Title: hypothetical protein, conserved (Tb927.11.10540) in Trypanosoma brucei

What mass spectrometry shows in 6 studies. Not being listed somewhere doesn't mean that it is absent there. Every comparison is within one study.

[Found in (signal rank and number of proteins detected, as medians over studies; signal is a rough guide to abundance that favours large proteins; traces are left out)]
• bloodstream form	no. 480 of 3900 (1 study)
• cultured cells	no. 700 of 3700 (4 studies, 550 to 1100)

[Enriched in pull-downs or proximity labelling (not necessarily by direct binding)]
• PABP1-TurboID pull-down vs untagged wild-type control — streptavidin pull-downs of biotinylated proteins from Trypanosoma brucei bloodstream-form cells — quantified only in PABP1 bait (n=3)
• CARP3-BirA* proximity labelling vs control — streptavidin pull-downs from Trypanosoma brucei bloodstream forms — 3.4x (n=3)